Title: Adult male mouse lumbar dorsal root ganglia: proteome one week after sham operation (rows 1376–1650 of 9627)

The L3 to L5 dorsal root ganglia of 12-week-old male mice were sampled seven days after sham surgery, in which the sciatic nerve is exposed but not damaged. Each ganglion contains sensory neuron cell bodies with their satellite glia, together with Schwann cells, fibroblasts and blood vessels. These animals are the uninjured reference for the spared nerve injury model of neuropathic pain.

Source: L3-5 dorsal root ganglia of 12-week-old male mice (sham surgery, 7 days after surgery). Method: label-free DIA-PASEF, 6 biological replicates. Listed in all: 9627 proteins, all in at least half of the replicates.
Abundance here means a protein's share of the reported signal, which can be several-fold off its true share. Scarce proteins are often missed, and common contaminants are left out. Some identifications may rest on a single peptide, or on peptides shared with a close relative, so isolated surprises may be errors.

* Protein kinase C alpha type (Prkca) [0.015%]
* ATP-dependent (S)-NAD(P)H-hydrate dehydratase (Naxd) [0.015%]
* Selenocysteine-specific elongation factor (Eefsec) [0.015%]
* WASH complex subunit 4 (Washc4) [0.015%]
* V-type proton ATPase subunit C 1 (Atp6v1c1) [0.015%]
* Serine/arginine-rich splicing factor 6 (Srsf6) [0.015%]
* Calbindin (Calb1/Calb2) [0.015%]
* Cathepsin Z (Ctsz) [0.015%]
* Disintegrin and metalloproteinase domain-containing protein 17 (Adam17) [0.015%]
* 2-iminobutanoate/2-iminopropanoate deaminase (Rida) [0.015%]
* Prostaglandin-H2 D-isomerase (Ptgds) [0.015%]
* Eukaryotic initiation factor 4A-III (Eif4a3) [0.015%]
* Synaptogyrin-3 (Syngr3) [0.015%]
* Programmed cell death 6-interacting protein (Pdcd6ip) [0.015%]
* GrpE protein homolog 1, mitochondrial (Grpel1) [0.015%]
* Catechol O-methyltransferase (Comt) [0.015%]
* Acyl-CoA dehydrogenase family member 11 (Acad11) [0.015%]
* Ensconsin (Map7) [0.015%]
* Acyl-coenzyme A thioesterase 2, mitochondrial (Acot2) [0.015%]
* NADH dehydrogenase [ubiquinone] iron-sulfur protein 6, mitochondrial (Ndufs6) [0.015%]
* Beta-sarcoglycan (Sgcb) [0.015%]
* Chitinase-like protein 3 (Chil3) [0.015%]
* Glycerol-3-phosphate dehydrogenase, mitochondrial (Gpd2) [0.015%]
* TOM1-like protein 2 (Tom1l2) [0.015%]
* Sodium/potassium-transporting ATPase subunit beta-2 (Atp1b2) [0.015%]
* Mitochondrial proton/calcium exchanger protein (Letm1) [0.015%]
* Carbohydrate sulfotransferase 12 (Chst12) [0.015%]
* V-type proton ATPase subunit H (Atp6v1h) [0.015%]
* Protein kinase C and casein kinase substrate in neurons protein 2 (Pacsin2) [0.015%]
* Papilin (Papln) [0.015%]
* Major prion protein (Prnp) [0.015%]
* Glutamate--cysteine ligase regulatory subunit (Gclm) [0.015%]
* MICOS complex subunit Mic27 (Apool) [0.015%]
* Talin-2 (Tln2) [0.015%]
* Conserved oligomeric Golgi complex subunit 1 (Cog1) [0.015%]
* Protein Niban 1 (Niban1) [0.015%]
* Src substrate cortactin (Cttn) [0.015%]
* AP-3 complex subunit delta-1 (Ap3d1) [0.015%]
* Endophilin-B2 (Sh3glb2) [0.015%]
* Clathrin interactor 1 (Clint1) [0.015%]
* Bifunctional phosphoribosylaminoimidazole carboxylase/phosphoribosylaminoimidazole succinocarboxamide synthetase (Paics) [0.015%]
* Signal peptidase complex subunit 2 (Spcs2) [0.015%]
* Oligosaccharyltransferase complex subunit OSTC (Ostc) [0.014%]
* Threonine--tRNA ligase 2, cytoplasmic (Tars3) [0.014%]
* SUMO-activating enzyme subunit 1 (Sae1) [0.014%]
* Haloacid dehalogenase-like hydrolase domain-containing protein 2 (Hdhd2) [0.014%]
* Nuclear factor of activated T-cells 5 (Nfat5) [0.014%]
* Aminopeptidase N (Anpep) [0.014%]
* Beta-2-glycoprotein 1 (Apoh) [0.014%]
* Nucleolar protein 3 (Nol3) [0.014%]
* Histone deacetylase 1 (Hdac1/Hdac2) [0.014%]
* High mobility group protein 20A (Hmg20a) [0.014%]
* Methylsterol monooxygenase 1 (Msmo1) [0.014%]
* Protein Niban 2 (Niban2) [0.014%]
* Nuclear envelope pore membrane protein POM 121 (Pom121) [0.014%]
* Actin-binding LIM protein 3 (Ablim3) [0.014%]
* Complement component receptor 1-like protein (Cr1l) [0.014%]
* Stomatin-like protein 2, mitochondrial (Stoml2) [0.014%]
* Paraspeckle component 1 (Pspc1) [0.014%]
* Constitutive coactivator of PPAR-gamma-like protein 1 (FAM120A) [0.014%]
* Charged multivesicular body protein 3 (Chmp3) [0.014%]
* Immunoglobulin superfamily DCC subclass member 4 (Igdcc4) [0.014%, seen in 5 of 6]
* Integrin beta-3 (Itgb3) [0.014%]
* Dendritic cell-specific transmembrane protein (Dcstamp) [0.014%, seen in 5 of 6]
* Small nuclear ribonucleoprotein-associated protein B (Snrpb/Snrpn) [0.014%]
* 5'(3')-deoxyribonucleotidase, cytosolic type (Nt5c) [0.014%]
* Sorting nexin-3 (Snx3) [0.014%]
* Paralemmin-1 (Palm) [0.014%]
* Phospholemman (Fxyd1) [0.014%]
* Signal peptidase complex catalytic subunit SEC11A (Sec11a) [0.014%]
* COP9 signalosome complex subunit 1 (Gps1) [0.014%]
* Endoplasmic reticulum transmembrane helix translocase (Atp13a1) [0.014%]
* Heterogeneous nuclear ribonucleoprotein L-like (Hnrnpll) [0.014%]
* Ras-related protein Rab-15 (Rab15) [0.014%]
* Pyridoxal-dependent decarboxylase domain-containing protein 1 (Pdxdc1) [0.014%]
* AMP deaminase 2 (Ampd2) [0.014%]
* Perilipin-3 (Plin3) [0.014%]
* [F-actin]-monooxygenase MICAL1 (Mical1) [0.014%]
* Conserved oligomeric Golgi complex subunit 4 (Cog4) [0.014%]
* Proteasome activator complex subunit 1 (Psme1) [0.014%]
* 4-aminobutyrate aminotransferase, mitochondrial (Abat) [0.014%]
* Transmembrane protein 65 (Tmem65) [0.014%]
* Glutathione S-transferase A4 (Gsta4) [0.014%]
* Voltage-gated monoatomic cation channel TMEM109 (Tmem109) [0.014%]
* E3 ubiquitin-protein ligase NEDD4 (Nedd4) [0.014%]
* Glycogen phosphorylase, muscle form (Pygm) [0.014%]
* Intracellular hyaluronan-binding protein 4 (Habp4) [0.014%]
* Atp5mpl [0.014%, seen in 5 of 6]
* Dolichyl-diphosphooligosaccharide--protein glycosyltransferase subunit STT3B (Stt3b) [0.014%]
* Paxillin (Pxn) [0.014%]
* Ras-related protein Rap-1b (Rap1b) [0.014%]
* Transmembrane emp24 domain-containing protein 4 (Tmed4) [0.014%]
* Dyslexia-associated protein KIAA0319-like protein (Kiaa0319l) [0.014%]
* Deubiquitinase OTUD6B (Otud6b) [0.014%]
* Sec1 family domain-containing protein 1 (Scfd1) [0.014%]
* UDP-glucuronosyltransferase 1A6 (Ugt1a6) [0.014%]
* Eukaryotic translation initiation factor 1 (Eif1/Eif1b) [0.014%]
* Splicing factor 3B subunit 3 (Sf3b3) [0.014%]
* RuvB-like 1 (Ruvbl1) [0.014%]
* Sorting nexin-5 (Snx5/Snx6) [0.014%]
* Unconventional myosin-XVIIIa (Myo18a) [0.014%]
* Hematopoietic progenitor cell antigen CD34 (Cd34) [0.014%]
* Annexin A11 (Anxa11) [0.014%]
* Ribosomal protein S6 kinase alpha-1 (Rps6ka1/Rps6ka2/Rps6ka3) [0.014%]
* Rho-related GTP-binding protein RhoG (Rhog) [0.014%]
* UV excision repair protein RAD23 homolog A (Rad23a/Rad23b) [0.014%]
* Cysteine and histidine-rich domain-containing protein 1 (Chordc1) [0.014%]
* Flavin-containing monooxygenase 1 (Fmo1) [0.014%]
* Tumor protein D52 (Tpd52) [0.014%]
* Golgi reassembly-stacking protein 2 (Gorasp2) [0.014%]
* Phosphatidylinositide phosphatase SAC2 (Inpp5f) [0.014%]
* SAP domain-containing ribonucleoprotein (Sarnp) [0.014%]
* Tubulin-specific chaperone C (Tbcc) [0.014%]
* ATPase GET3 (Get3) [0.014%]
* Dynactin subunit 4 (Dctn4) [0.014%]
* Actin-histidine N-methyltransferase (Setd3) [0.014%]
* Long-chain-fatty-acid--CoA ligase 6 (Acsl6) [0.014%]
* U2 small nuclear ribonucleoprotein A' (Snrpa1) [0.014%]
* Mitochondrial fission 1 protein (Fis1) [0.014%]
* N-alpha-acetyltransferase 50 (Naa50) [0.014%]
* OCIA domain-containing protein 1 (Ociad1) [0.014%]
* SUMO-activating enzyme subunit 2 (Uba2) [0.014%]
* BTB/POZ domain-containing protein KCTD12 (Kctd12) [0.014%]
* Synaptophysin-like protein 1 (Sypl1) [0.014%]
* Synaptosomal-associated protein 25 (Snap25) [0.014%]
* cAMP-dependent protein kinase type II-beta regulatory subunit (Prkar2b) [0.014%]
* Ubiquitin carboxyl-terminal hydrolase 9X (Usp9x) [0.014%]
* OX-2 membrane glycoprotein (Cd200) [0.014%]
* Neutral cholesterol ester hydrolase 1 (Nceh1) [0.014%]
* S-adenosylmethionine synthase isoform type-2 (Mat2a) [0.014%]
* DNA-directed RNA polymerase II subunit RPB7 (Polr2g) [0.014%]
* A-kinase anchor protein 8 (Akap8) [0.014%]
* Sepiapterin reductase (Spr) [0.014%]
* Mannosyl-oligosaccharide glucosidase (Mogs) [0.014%]
* Beta-catenin-like protein 1 (Ctnnbl1) [0.014%]
* Malignant T-cell-amplified sequence 1 (Mcts1) [0.014%]
* Epsilon-sarcoglycan (Sgce) [0.014%]
* Eukaryotic translation initiation factor 6 (Eif6) [0.013%]
* Long-chain fatty acid transport protein 4 (Slc27a4) [0.013%]
* Trafficking regulator of GLUT4 1 (Trarg1) [0.013%]
* Splicing factor 3B subunit 1 (Sf3b1) [0.013%]
* Diphosphomevalonate decarboxylase (Mvd) [0.013%]
* Pyridoxal kinase (Pdxk) [0.013%]
* Sorting nexin-7 (Snx7) [0.013%]
* Hepatocyte growth factor-regulated tyrosine kinase substrate (Hgs) [0.013%]
* Dipeptidyl peptidase 3 (Dpp3) [0.013%]
* Serine/threonine-protein phosphatase 2A activator (Ptpa) [0.013%]
* NEDD8-conjugating enzyme Ubc12 (Ube2m) [0.013%]
* VPS10 domain-containing receptor SorCS2 (Sorcs2) [0.013%]
* U5 small nuclear ribonucleoprotein 200 kDa helicase (Snrnp200) [0.013%]
* Carnitine O-palmitoyltransferase 2, mitochondrial (Cpt2) [0.013%]
* Large ribosomal subunit protein eL39 (Rpl39) [0.013%]
* Palmitoyl-protein thioesterase 1 (Ppt1) [0.013%]
* Arpin (Arpin) [0.013%]
* Lys-63-specific deubiquitinase BRCC36 (Brcc3) [0.013%]
* Alpha-N-acetylgalactosaminidase (Naga) [0.013%]
* Early endosome antigen 1 (Eea1) [0.013%]
* Glutathione peroxidase 3 (Gpx3) [0.013%]
* MICOS complex subunit Mic25 (Chchd6) [0.013%]
* NADH dehydrogenase [ubiquinone] 1 beta subcomplex subunit 1 (Ndufb1) [0.013%]
* AP2-associated protein kinase 1 (Aak1) [0.013%]
* Complement component C9 (C9) [0.013%]
* Exportin-1 (Xpo1) [0.013%]
* Glycerol-3-phosphate phosphatase (Pgp) [0.013%]
* Y-box-binding protein 3 (Ybx3) [0.013%]
* Xaa-Pro aminopeptidase 2 (Xpnpep2) [0.013%]
* Calcyclin-binding protein (Cacybp) [0.013%]
* Acyl-coenzyme A thioesterase 1 (Acot1/Acot2) [0.013%]
* Acetyl-CoA carboxylase 1 (Acaca) [0.013%]
* Myoglobin (Mb) [0.013%]
* Putative phospholipase B-like 2 (Plbd2) [0.013%]
* Sideroflexin-1 (Sfxn1) [0.013%]
* EH domain-containing protein 3 (Ehd3/Ehd4) [0.013%]
* Cyclin-dependent kinase 5 (Cdk5) [0.013%]
* Complement component 1 Q subcomponent-binding protein, mitochondrial (C1qbp) [0.013%]
* NADPH--cytochrome P450 reductase (Por) [0.013%]
* Lysophosphatidic acid phosphatase type 6 (Acp6) [0.013%]
* P2X purinoceptor 7 (P2rx7) [0.013%]
* Splicing factor U2AF 65 kDa subunit (U2af2) [0.013%]
* Enoyl-[acyl-carrier-protein] reductase, mitochondrial (Mecr) [0.013%]
* Sulfotransferase 4A1 (Sult4a1) [0.013%]
* NADH dehydrogenase [ubiquinone] 1 beta subcomplex subunit 4 (Ndufb4) [0.013%]
* Sorting nexin-12 (Snx12) [0.013%]
* Fibronectin (Fn1) [0.013%]
* Chromatin target of PRMT1 protein (Chtop) [0.013%]
* Synaptophysin (Syp) [0.013%]
* Echinoderm microtubule-associated protein-like 4 (Eml4) [0.013%]
* Plexin-B2 (Plxnb2) [0.013%]
* Neutral amino acid transporter A (Slc1a4) [0.013%]
* Protein SEC13 homolog (Sec13) [0.013%]
* Disintegrin and metalloproteinase domain-containing protein 22 (Adam22) [0.013%]
* Ras GTPase-activating-like protein IQGAP2 (Iqgap2) [0.013%]
* Cadherin-1 (Cdh1) [0.013%]
* Methionine aminopeptidase 2 (Metap2) [0.013%]
* Nuclear mitotic apparatus protein 1 (Numa1) [0.013%]
* Heat shock protein beta-8 (Hspb8) [0.013%]
* Metastasis-associated protein MTA2 (Mta2) [0.013%]
* Glycerol-3-phosphate dehydrogenase 1-like protein (Gpd1l) [0.013%]
* UBX domain-containing protein 1 (Ubxn1) [0.013%]
* Huntingtin (Htt) [0.013%]
* Ras-related protein Rab-4B (Rab4b) [0.013%]
* AP-1 complex subunit mu-1 (Ap1m1) [0.013%]
* E3 ubiquitin-protein ligase UBR4 (Ubr4) [0.013%]
* SH3 and PX domain-containing protein 2A (Sh3pxd2a) [0.013%]
* Collagen alpha-5(VI) chain (Col6a5) [0.013%]
* Cleavage and polyadenylation specificity factor subunit 5 (Nudt21) [0.013%]
* Exosome RNA helicase MTR4 (Mtrex) [0.013%]
* Protein ERGIC-53 (Lman1) [0.013%]
* Tropomodulin-1 (Tmod1) [0.013%]
* 26S proteasome non-ATPase regulatory subunit 7 (Psmd7) [0.013%]
* Cullin-4A (Cul4a/Cul4b) [0.013%]
* Guanylate-binding protein 2 (Gbp2) [0.013%]
* Beta-adducin (Add2) [0.013%]
* Cystatin-C (Cst3) [0.013%]
* Translocon-associated protein subunit alpha (Ssr1) [0.013%]
* Adipocyte plasma membrane-associated protein (Apmap) [0.013%]
* Low-density lipoprotein receptor (Ldlr) [0.013%]
* Beta-hexosaminidase subunit beta (Hexb) [0.013%]
* mRNA cap guanine-N(7) methyltransferase (Rnmt) [0.013%]
* V-type proton ATPase subunit d 1 (Atp6v0d1) [0.013%]
* NAD-dependent malic enzyme, mitochondrial (Me2) [0.013%]
* COP9 signalosome complex subunit 5 (Cops5) [0.013%]
* Cytoplasmic FMR1-interacting protein 1 (Cyfip1/Cyfip2) [0.013%]
* Collagen alpha-1(V) chain (Col5a1) [0.013%]
* Ubiquitin-like protein ISG15 (Isg15) [0.013%]
* MORC family CW-type zinc finger protein 4 (Morc4) [0.013%, seen in 5 of 6]
* Extracellular superoxide dismutase [Cu-Zn] (Sod3) [0.013%]
* Translocon-associated protein subunit gamma (Ssr3) [0.013%]
* Far upstream element-binding protein 1 (Fubp1) [0.013%]
* Macrophage mannose receptor 1 (Mrc1) [0.013%]
* Fibrillin-2 (Fbn2) [0.012%]
* Atad3 [0.012%]
* Tight junction protein 1 (Tjp1) [0.012%]
* eIF5-mimic protein 2 (Bzw1) [0.012%]
* Developmentally-regulated GTP-binding protein 2 (Drg2) [0.012%]
* Mitotic checkpoint protein BUB3 (Bub3) [0.012%]
* Tubulin--tyrosine ligase (Ttl) [0.012%]
* Eukaryotic peptide chain release factor GTP-binding subunit ERF3A (Gspt1/Gspt2) [0.012%]
* NPC intracellular cholesterol transporter 2 (Npc2) [0.012%]
* Lysosomal acid lipase/cholesteryl ester hydrolase (Lipa) [0.012%]
* Probable phospholipid-transporting ATPase IIA (Atp9a) [0.012%]
* ER membrane protein complex subunit 1 (Emc1) [0.012%]
* Ubiquitin conjugation factor E4 B (Ube4b) [0.012%]
* Neural cell adhesion molecule L1 (L1cam) [0.012%]
* Septin-6 (Septin6) [0.012%]
* 5'-nucleotidase (Nt5e) [0.012%]
* LIM domain and actin-binding protein 1 (Lima1) [0.012%]
* Activated RNA polymerase II transcriptional coactivator p15 (Sub1) [0.012%]
* Microtubule cross-linking factor 1 (Mtcl1) [0.012%]
* LRP chaperone MESD (Mesd) [0.012%]
* Protein S100-A11 (S100a11) [0.012%]
* Proteasomal ubiquitin receptor ADRM1 (Adrm1) [0.012%]
* Unconventional myosin-Va (Myo5a) [0.012%]
* Branched-chain-amino-acid aminotransferase, cytosolic (Bcat1) [0.012%]
* Galactocerebrosidase (Galc) [0.012%]
* E3 ubiquitin-protein ligase Trim36 (Trim36) [0.012%]
* Protein NDRG4 (Ndrg4) [0.012%]
* FK506-binding protein 15 (Fkbp15) [0.012%]
* Mannose-6-phosphate isomerase (Mpi) [0.012%]
* Neuronal calcium sensor 1 (Ncs1) [0.012%]
* Delta-1-pyrroline-5-carboxylate dehydrogenase, mitochondrial (Aldh4a1) [0.012%]
* Myosin-4 (Myh4) [0.012%]
* Emerin (Emd) [0.012%]
* Hemoglobin subunit beta-2 (Hbb-b2) [0.012%]
* Peptidyl-prolyl cis-trans isomerase D (Ppid) [0.012%]
* Stalled ribosome sensor GCN1 (Gcn1) [0.012%]
* Transmembrane protein 43 (Tmem43) [0.012%]
* 5'-3' exonuclease PLD3 (Pld3) [0.012%]
* Coiled-coil domain-containing protein 92 (Ccdc92) [0.012%]
* Cytoplasmic dynein 1 intermediate chain 1 (Dync1i1) [0.012%]
* KxDL motif-containing protein 1 (Kxd1) [0.012%]
* DNA fragmentation factor subunit alpha (Dffa) [0.012%]
* Methylthioribose-1-phosphate isomerase (Mri1) [0.012%]
* Calcium-binding protein 39-like (Cab39l) [0.012%]
* Ribosome maturation protein SBDS (Sbds) [0.012%]